Title: Gm11361, Mus musculus

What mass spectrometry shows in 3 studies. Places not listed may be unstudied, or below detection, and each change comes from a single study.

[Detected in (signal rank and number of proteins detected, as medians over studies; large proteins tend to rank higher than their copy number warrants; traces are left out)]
- kidney (Mus musculus with Mouse kidney parvovirus) | no. 250 of 2100 (1 study)
- lens fiber cells | no. 310 of 2300 (1 study)
- muscle | no. 690 of 3500 (1 study)